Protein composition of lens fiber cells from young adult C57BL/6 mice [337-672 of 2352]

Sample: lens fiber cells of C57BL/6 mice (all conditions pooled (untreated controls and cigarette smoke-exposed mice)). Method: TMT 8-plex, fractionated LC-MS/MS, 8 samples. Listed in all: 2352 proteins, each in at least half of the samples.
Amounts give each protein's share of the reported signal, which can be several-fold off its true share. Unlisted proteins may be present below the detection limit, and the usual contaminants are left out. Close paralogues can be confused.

Rank,Gene,Description,Share (%)
337,Cab39,Calcium-binding protein 39,0.053
338,Rpl13,Large ribosomal subunit protein eL13,0.053
339,Tbca,Tubulin-specific chaperone A,0.053
340,Rab5a,Ras-related protein Rab-5A,0.053
341,Rps9,Small ribosomal subunit protein uS4,0.053
342,Asrgl1,Isoaspartyl peptidase/L-asparaginase,0.052
343,Tnpo1,Transportin-1,0.052
344,Rps18,Small ribosomal subunit protein uS13,0.052
345,Calm2,Calmodulin-2,0.052
346,Msn,Moesin,0.052
347,Snx5,Sorting nexin-5,0.052
348,Rps19,Small ribosomal subunit protein eS19,0.052
349,Psmb4,Proteasome subunit beta type-4,0.052
350,Rab11b,Ras-related protein Rab-11B,0.052
351,Tnpo2,Transportin-2,0.052
352,Rab14,Ras-related protein Rab-14,0.052
353,Copa,Coatomer subunit alpha,0.051
354,Atp6v1b2,"V-type proton ATPase subunit B, brain isoform",0.051
355,Hsp90b1,Endoplasmin,0.051
356,110,,0.051
357,Rps6,Small ribosomal subunit protein eS6,0.051
358,Tubb2a,Tubulin beta-2A chain,0.051
359,Tjp1,Tight junction protein ZO-1,0.05
360,Glrx3,Glutaredoxin-3,0.05
361,Ppp1r7,Protein phosphatase 1 regulatory subunit 7,0.05
362,Eif4g1,Eukaryotic translation initiation factor 4 gamma 1,0.05
363,Rac1,Ras-related C3 botulinum toxin substrate 1,0.049
364,Rpl32,Large ribosomal subunit protein eL32,0.049
365,Aldh1a7,"Aldehyde dehydrogenase, cytosolic 1",0.049
366,Hspa5,Endoplasmic reticulum chaperone BiP,0.049
367,Cops6,COP9 signalosome complex subunit 6,0.049
368,Gfpt1,Glutamine--fructose-6-phosphate aminotransferase [isomerizing] 1,0.049
369,Napa,Alpha-soluble NSF attachment protein,0.049
370,Pgm3,Phosphoacetylglucosamine mutase,0.049
371,Hnrnpa2b1,Heterogeneous nuclear ribonucleoproteins A2/B1,0.049
372,Lctl,Lactase-like protein,0.049
373,Fkbp4,Peptidyl-prolyl cis-trans isomerase FKBP4,0.049
374,Otub1,Ubiquitin thioesterase OTUB1,0.049
375,Ddx19a,ATP-dependent RNA helicase DDX19A,0.048
376,Psma5,Proteasome subunit alpha type-5,0.048
377,Aldh9a1,4-trimethylaminobutyraldehyde dehydrogenase,0.048
378,Psmd11,26S proteasome non-ATPase regulatory subunit 11,0.048
379,Impdh2,Inosine-5'-monophosphate dehydrogenase 2,0.048
380,Amph,Amphiphysin,0.048
381,Gart,Trifunctional purine biosynthetic protein adenosine-3,0.048
382,Anxa4,Annexin A4,0.047
383,Thop1,Thimet oligopeptidase,0.047
384,Coro2b,Coronin-2B,0.047
385,Actn1,Alpha-actinin-1,0.047
386,Cbr1,Carbonyl reductase [NADPH] 1,0.047
387,Fscn1,Fascin,0.047
388,Qars1,Glutamine--tRNA ligase,0.047
389,Pacsin3,Protein kinase C and casein kinase II substrate protein 3,0.047
390,Psmd9,26S proteasome non-ATPase regulatory subunit 9,0.046
391,Rpl10,60S ribosomal protein L10,0.046
392,Actr1b,Beta-centractin,0.046
393,Rab6a,Ras-related protein Rab-6A,0.046
394,Xpnpep1,Xaa-Pro aminopeptidase 1,0.046
395,Rbbp7,Histone-binding protein RBBP7,0.046
396,Tpp2,Tripeptidyl-peptidase 2,0.046
397,Marcks,Myristoylated alanine-rich C-kinase substrate,0.046
398,Mapk1,Mitogen-activated protein kinase 1,0.046
399,Gnb2,Guanine nucleotide-binding protein G(I)/G(S)/G(T) subunit beta-2,0.046
400,Copb2,Coatomer subunit beta',0.046
401,Psmc4,26S proteasome regulatory subunit 6B,0.045
402,Pafah1b1,Platelet-activating factor acetylhydrolase IB subunit beta,0.045
403,Serbp1,SERPINE1 mRNA-binding protein 1,0.045
404,Rhoa,Transforming protein RhoA,0.045
405,Plaa,Phospholipase A-2-activating protein,0.045
406,Rpl17,Large ribosomal subunit protein uL22,0.045
407,Psmb2,Proteasome subunit beta type-2,0.045
408,Rpl28,Large ribosomal subunit protein eL28,0.045
409,Eif5,Eukaryotic translation initiation factor 5,0.045
410,Aprt,Adenine phosphoribosyltransferase,0.045
411,Rap1a,Ras-related protein Rap-1A,0.045
412,Blvra,Biliverdin reductase A,0.045
413,Ugp2,UTP--glucose-1-phosphate uridylyltransferase,0.045
414,Hspa9,"Stress-70 protein, mitochondrial",0.044
415,Fdps,Farnesyl pyrophosphate synthase,0.044
416,Mars1,Methionine-tRNA synthetase 1,0.044
417,Ndufa13,NADH dehydrogenase [ubiquinone] 1 alpha subcomplex subunit 13,0.044
418,Alad,Delta-aminolevulinic acid dehydratase,0.044
419,Asl,Argininosuccinate lyase,0.044
420,Rtcb,RNA-splicing ligase RtcB homolog,0.044
421,Actr3,Actin-related protein 3,0.044
422,Klc1,Kinesin light chain 1,0.044
423,Eif5a,Eukaryotic translation initiation factor 5A-1,0.044
424,Arf5,ADP-ribosylation factor 5,0.044
425,Eif3i,Eukaryotic translation initiation factor 3 subunit I,0.044
426,Fah,Fumarylacetoacetase,0.043
427,Cdc42,Cell division control protein 42 homolog,0.043
428,Kctd12,BTB/POZ domain-containing protein KCTD12,0.043
429,Rpl9,Large ribosomal subunit protein uL6,0.043
430,Agl,"Amylo-1,6-glucosidase, 4-alpha-glucanotransferase",0.043
431,Dnpep,Aspartyl aminopeptidase,0.043
432,Ephx2,Bifunctional epoxide hydrolase 2,0.043
433,Esd,S-formylglutathione hydrolase,0.043
434,Hprt1,Hypoxanthine-guanine phosphoribosyltransferase,0.043
435,Efhd2,EF-hand domain-containing protein D2,0.043
436,Hspd1,"60 kDa heat shock protein, mitochondrial",0.043
437,Rpl21,Large ribosomal subunit protein eL21,0.043
438,G6pdx,Glucose-6-phosphate 1-dehydrogenase X,0.043
439,Tln2,Talin-2,0.043
440,Wbp2,WW domain-binding protein 2,0.043
441,Psma4,Proteasome subunit alpha type-4,0.043
442,Atp6v1e1,V-type proton ATPase subunit E 1,0.042
443,Atp6v1h,V-type proton ATPase subunit H,0.042
444,Snd1,Staphylococcal nuclease domain-containing protein 1,0.042
445,Ddx1,ATP-dependent RNA helicase DDX1,0.042
446,Rps13,40S ribosomal protein S13,0.042
447,Actr2,Actin-related protein 2,0.042
448,Pcmt1,Protein-L-isoaspartate O-methyltransferase,0.042
449,Stat1,Signal transducer and activator of transcription,0.042
450,Rab2a,Ras-related protein Rab-2A,0.042
451,Pura,Transcriptional activator protein Pur-alpha,0.042
452,Pitpna,Phosphatidylinositol transfer protein alpha isoform,0.042
453,Atp5pb,"ATP synthase peripheral stalk subunit b, mitochondrial",0.042
454,Cfl1,Cofilin-1,0.042
455,Hectd1,E3 ubiquitin-protein ligase HECTD1,0.042
456,Eif3m,Eukaryotic translation initiation factor 3 subunit M,0.042
457,Grb2,Growth factor receptor-bound protein 2,0.042
458,Cops2,COP9 signalosome complex subunit 2,0.041
459,H4c1,Histone H4,0.041
460,Copb1,Coatomer subunit beta,0.041
461,Ppp1cb,Serine/threonine-protein phosphatase PP1-beta catalytic subunit,0.041
462,Rpl23,Large ribosomal subunit protein uL14,0.041
463,Dpysl5,Dihydropyrimidinase-related protein 5,0.04
464,Cltb,Clathrin light chain B,0.04
465,Atp6v1c1,V-type proton ATPase subunit C 1,0.04
466,Stk38,Serine/threonine-protein kinase 38,0.04
467,Ehd1,EH domain-containing protein 1,0.04
468,Prps1l3,Phosphoribosyl pyrophosphate synthetase 1-like 3,0.04
469,Hmox1,Heme oxygenase 1,0.04
470,Iqgap1,Ras GTPase-activating-like protein IQGAP1,0.04
471,Rilpl1,RILP-like protein 1,0.04
472,Rps12,40S ribosomal protein S12,0.04
473,Skp1,S-phase kinase-associated protein 1,0.04
474,Farsb,Phenylalanine--tRNA ligase beta subunit,0.04
475,Tppp3,Tubulin polymerization-promoting protein family member 3,0.04
476,Rab7a,Ras-related protein Rab-7a,0.04
477,Nit2,Omega-amidase NIT2,0.039
478,Clic5,Chloride intracellular channel protein 5,0.039
479,Kpna4,Importin subunit alpha-3,0.039
480,Slc25a4,ADP/ATP translocase 1,0.039
481,Grhpr,Glyoxylate reductase/hydroxypyruvate reductase,0.039
482,Nif3l1,NIF3-like protein 1,0.039
483,Dld,"Dihydrolipoyl dehydrogenase, mitochondrial",0.039
484,Akr1a1,Aldo-keto reductase family 1 member A1,0.039
485,Cap1,Adenylyl cyclase-associated protein 1,0.038
486,Pgls,6-phosphogluconolactonase,0.038
487,Dpp3,Dipeptidyl peptidase 3,0.038
488,Ncl,Nucleolin,0.038
489,Rps11,Small ribosomal subunit protein uS17,0.038
490,Sms,Spermine synthase,0.038
491,Pak2,Serine/threonine-protein kinase PAK 2,0.038
492,Aars1,"Alanine--tRNA ligase, cytoplasmic",0.038
493,Hnrnpk,Heterogeneous nuclear ribonucleoprotein K,0.038
494,Ca2,Carbonic anhydrase 2,0.038
495,Cfl2,Cofilin-2,0.037
496,Gsto1,Glutathione S-transferase omega-1,0.037
497,Man2c1,Alpha-mannosidase 2C1,0.037
498,Ppp2cb,Serine/threonine-protein phosphatase 2A catalytic subunit beta isoform,0.037
499,Psmb3,Proteasome subunit beta type-3,0.037
500,Eif3k,Eukaryotic translation initiation factor 3 subunit K,0.037
501,Prkacb,cAMP-dependent protein kinase catalytic subunit beta,0.037
502,Mif,Macrophage migration inhibitory factor,0.037
503,Gps1,COP9 signalosome complex subunit 1,0.037
504,Prmt1,Protein arginine N-methyltransferase 1,0.037
505,Rpl23a,Large ribosomal subunit protein uL23,0.037
506,Got2,"Aspartate aminotransferase, mitochondrial",0.036
507,Usp14,Ubiquitin carboxyl-terminal hydrolase 14,0.036
508,Psme4,Proteasome activator complex subunit 4,0.036
509,Qdpr,Dihydropteridine reductase,0.036
510,Psmd7,26S proteasome non-ATPase regulatory subunit 7,0.036
511,Nudc,Nuclear migration protein nudC,0.036
512,Psme1,Proteasome activator complex subunit 1,0.036
513,Adi1,Acireductone dioxygenase,0.036
514,Herc4,Probable E3 ubiquitin-protein ligase HERC4,0.036
515,Caprin2,Caprin-2,0.036
516,Rps17,Small ribosomal subunit protein eS17,0.036
517,Stk39,STE20/SPS1-related proline-alanine-rich protein kinase,0.035
518,Lmna,Prelamin-A/C,0.035
519,Ipo4,Importin-4,0.035
520,Itpa,Inosine triphosphate pyrophosphatase,0.035
521,Rpl19,Large ribosomal subunit protein eL19,0.035
522,Rbp1,Retinol-binding protein 1,0.035
523,Csrp1,Cysteine and glycine-rich protein 1,0.035
524,Ube2k,Ubiquitin-conjugating enzyme E2 K,0.035
525,Txnl1,Thioredoxin-like protein 1,0.035
526,Apeh,Acylamino-acid-releasing enzyme,0.035
527,Arl2,ADP-ribosylation factor-like protein 2,0.035
528,Arf4,ADP-ribosylation factor 4,0.035
529,Hdhd2,Haloacid dehalogenase-like hydrolase domain-containing protein 2,0.035
530,Echdc1,Ethylmalonyl-CoA decarboxylase,0.035
531,Psmd5,26S proteasome non-ATPase regulatory subunit 5,0.035
532,Cops5,COP9 signalosome complex subunit 5,0.035
533,Canx,Calnexin,0.035
534,Chmp4b,Charged multivesicular body protein 4b,0.035
535,Oplah,5-oxoprolinase,0.034
536,Nhlrc2,NHL repeat-containing protein 2,0.034
537,Map2k1,Dual specificity mitogen-activated protein kinase kinase 1,0.034
538,Vps4b,Vacuolar protein sorting-associated protein 4B,0.034
539,Nxn,Nucleoredoxin,0.034
540,Txn,Thioredoxin,0.034
541,Rpl30,Large ribosomal subunit protein eL30,0.034
542,Eif3f,Eukaryotic translation initiation factor 3 subunit F,0.034
543,Sh3glb2,Endophilin-B2,0.034
544,Epha2,Ephrin type-A receptor 2,0.034
545,Actn2,Alpha-actinin-2,0.034
546,Gclm,Glutamate--cysteine ligase regulatory subunit,0.034
547,Nsfl1c,NSFL1 cofactor p47,0.034
548,Rnpep,Aminopeptidase B,0.034
549,Arpc1a,Actin-related protein 2/3 complex subunit 1A,0.034
550,Septin8,Septin-8,0.033
551,Dync1li2,Cytoplasmic dynein 1 light intermediate chain 2,0.033
552,Mdh2,"Malate dehydrogenase, mitochondrial",0.033
553,Arhgap1,Rho GTPase-activating protein 1,0.033
554,Rpl13a,Large ribosomal subunit protein uL13,0.033
555,Ruvbl2,RuvB-like 2,0.033
556,Sod1,Superoxide dismutase [Cu-Zn],0.033
557,Elob,Elongin-B,0.033
558,Tubb6,Tubulin beta-6 chain,0.033
559,Rps10,Small ribosomal subunit protein eS10,0.033
560,Ppm1f,Protein phosphatase 1F,0.033
561,Cpne3,Copine-3,0.033
562,Gpx1,Glutathione peroxidase 1,0.033
563,Cops7a,COP9 signalosome complex subunit 7a,0.033
564,Cat,Catalase,0.033
565,Ivns1abp,Influenza virus NS1A-binding protein homolog,0.032
566,Kars,Lysine--tRNA ligase,0.032
567,Nmt1,Glycylpeptide N-tetradecanoyltransferase 1,0.032
568,Dnajc13,DnaJ heat shock protein family (Hsp40) member C13,0.032
569,Impa1,Inositol-1-monophosphatase,0.032
570,Rplp2,Large ribosomal subunit protein P2,0.032
571,Gstm7,Glutathione S-transferase Mu 7,0.032
572,Acly,ATP-citrate synthase,0.032
573,Rpl24,Large ribosomal subunit protein eL24,0.032
574,Rpl18,Large ribosomal subunit protein eL18,0.032
575,Ganab,Neutral alpha-glucosidase AB,0.032
576,Rpl8,Large ribosomal subunit protein uL2,0.032
577,Acy1,Aminoacylase-1,0.032
578,Palm,Paralemmin-1,0.032
579,Dbn1,Drebrin,0.032
580,Actr10,Actin-related protein 10,0.031
581,Fkbp3,Peptidyl-prolyl cis-trans isomerase FKBP3,0.031
582,Rpl27,Large ribosomal subunit protein eL27,0.031
583,S100a11,Protein S100-A11,0.031
584,Ckap5,Cytoskeleton-associated protein 5,0.031
585,Dync1li1,Cytoplasmic dynein 1 light intermediate chain 1,0.031
586,Epb41l3,130kDa Protein 4.1B MEF cell isoform,0.031
587,Lasp1,LIM and SH3 domain protein 1,0.031
588,Twf1,Twinfilin-1,0.031
589,Mapk3,Mitogen-activated protein kinase 3,0.031
590,Arpc4,Actin-related protein 2/3 complex subunit 4,0.031
591,Scrn2,Secernin-2,0.031
592,Myl6,Myosin light polypeptide 6,0.031
593,Ncam1,Neural cell adhesion molecule 1,0.031
594,Galk1,Galactokinase,0.031
595,Ranbp1,Ran-specific GTPase-activating protein,0.03
596,Rpl11,Large ribosomal subunit protein uL5,0.03
597,Anp32a,Acidic leucine-rich nuclear phosphoprotein 32 family member A,0.03
598,Prpsap2,Phosphoribosyl pyrophosphate synthase-associated protein 2,0.03
599,Syncrip,Heterogeneous nuclear ribonucleoprotein Q,0.03
600,Rps5,40S ribosomal protein S5,0.03
601,H2bc3,Histone H2B type 1-B,0.03
602,Ahcyl2,Putative adenosylhomocysteinase 3,0.03
603,Smco3,Single-pass membrane and coiled-coil domain-containing protein 3,0.03
604,Chordc1,Cysteine and histidine-rich domain-containing protein 1,0.03
605,Dnm2,Dynamin-2,0.03
606,Sord,Sorbitol dehydrogenase,0.03
607,Eif1ax,"Eukaryotic translation initiation factor 1A, X-chromosomal",0.03
608,Pdia3,Protein disulfide-isomerase A3,0.03
609,Lmnb1,Lamin-B1,0.03
610,Ctnna1,Catenin alpha-1,0.029
611,Tpm4,Tropomyosin alpha-4 chain,0.029
612,Cxadr,Coxsackievirus and adenovirus receptor homolog,0.029
613,Mip,Lens fiber major intrinsic protein,0.029
614,Dctn3,Dynactin subunit 3,0.029
615,Erp29,Endoplasmic reticulum resident protein 29,0.029
616,Metap2,Methionine aminopeptidase 2,0.029
617,Get3,ATPase GET3,0.029
618,RO60,RNA-binding protein Ro60,0.029
619,Ctps1,CTP synthase 1,0.029
620,Farsa,Phenylalanine--tRNA ligase alpha subunit,0.029
621,Gnai2,Guanine nucleotide-binding protein G(i) subunit alpha-2,0.029
622,Rida,2-iminobutanoate/2-iminopropanoate deaminase,0.029
623,Cul4a,Cullin-4A,0.029
624,Metap1,Methionine aminopeptidase 1,0.029
625,Alb,Albumin,0.029
626,Tpm3,Tropomyosin alpha-3 chain,0.028
627,Ap2b1,AP-2 complex subunit beta,0.028
628,Mthfd1,"C-1-tetrahydrofolate synthase, cytoplasmic",0.028
629,Pepd,Xaa-Pro dipeptidase,0.028
630,Usp4,Ubiquitin carboxyl-terminal hydrolase,0.028
631,Vbp1,Prefoldin subunit 3,0.028
632,Btf3l4,Transcription factor BTF3 homolog 4,0.028
633,Capzb,F-actin-capping protein subunit beta,0.028
634,Hdgf,Hepatoma-derived growth factor,0.028
635,Psmb1,Proteasome subunit beta type-1,0.028
636,Rufy3,Protein RUFY3,0.028
637,Rps7,Small ribosomal subunit protein eS7,0.028
638,Sbds,Ribosome maturation protein SBDS,0.028
639,Ddx3y,ATP-dependent RNA helicase DDX3Y,0.028
640,Mgarp,Protein MGARP,0.027
641,Rps15a,Small ribosomal subunit protein uS8,0.027
642,Osbp,Oxysterol-binding protein 1,0.027
643,Eef1d,Elongation factor 1-delta,0.027
644,Dync1i1,Cytoplasmic dynein 1 intermediate chain 1,0.027
645,Ywhab,14-3-3 protein beta/alpha,0.027
646,Eif3g,Eukaryotic translation initiation factor 3 subunit G,0.027
647,Ube2l3,Ubiquitin-conjugating enzyme E2 L3,0.027
648,Tacc2,Transforming acidic coiled-coil-containing protein 2,0.027
649,Ubr4,E3 ubiquitin-protein ligase UBR4,0.027
650,Rps24,Small ribosomal subunit protein eS24,0.027
651,Mettl26,Methyltransferase-like 26,0.027
652,Rragc,Ras-related GTP-binding protein C,0.027
653,Atp5f1b,"ATP synthase F(1) complex catalytic subunit beta, mitochondrial",0.026
654,Tkfc,Triokinase/FMN cyclase,0.026
655,Hebp2,Heme-binding protein 2,0.026
656,Ak1,Adenylate kinase isoenzyme 1,0.026
657,Coro1c,Coronin-1C,0.026
658,Tbce,Tubulin-specific chaperone E,0.026
659,Dis3l2,DIS3-like exonuclease 2,0.026
660,Ap1g1,AP-1 complex subunit gamma,0.026
661,Q91V76,Ester hydrolase C11orf54 homolog,0.026
662,Gsta4,Glutathione S-transferase A4,0.026
663,Tuba4a,Tubulin alpha chain,0.026
664,Memo1,Protein MEMO1,0.026
665,Ppib,Peptidyl-prolyl cis-trans isomerase B,0.026
666,Czib,CXXC motif containing zinc binding protein,0.026
667,Pls3,Plastin-3,0.026
668,Ddah1,"N(G),N(G)-dimethylarginine dimethylaminohydrolase 1",0.026
669,Pycr3,Pyrroline-5-carboxylate reductase 3,0.026
670,Prpsap1,Phosphoribosyl pyrophosphate synthase-associated protein 1,0.026
671,Hbs1l,HBS1-like protein,0.026
672,Csnk2a1,Casein kinase II subunit alpha,0.026